== Plasmodium falciparum PF3D7_1317000 – U4/U6.U5 tri-snRNP-associated protein 2, putative ==

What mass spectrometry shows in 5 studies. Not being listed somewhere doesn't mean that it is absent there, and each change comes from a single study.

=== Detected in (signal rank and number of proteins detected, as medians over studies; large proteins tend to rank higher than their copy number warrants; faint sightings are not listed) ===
• gametocytes: no. 790 of 4300 (1 study)
• cultured cells: no. 980 of 3800 (2 studies)
• asexual blood stage (Plasmodium falciparum with Homo sapiens): no. 1400 of 5900 (1 study)
• cultured cells (Plasmodium falciparum with Homo sapiens): no. 1100 of 2600 (1 study)
• stage V gametocytes: no. 1400 of 2300 (1 study)